Title: Glucosamine_iso domain-containing protein (orf19.8935) in Candida albicans [Q59YH1]

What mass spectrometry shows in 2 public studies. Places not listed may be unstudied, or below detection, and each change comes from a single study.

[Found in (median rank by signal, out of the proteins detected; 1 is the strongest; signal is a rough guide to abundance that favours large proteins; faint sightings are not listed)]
* cultured cells [#670 of 3300 (1 study)]
* bone marrow-derived macrophages (Mus musculus with Candida albicans) [#1800 of 9300 (1 study)]

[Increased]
* YNB-NAG vs YNB minimal medium [Candida albicans SC5314 cells]: 1.7-fold (n=4)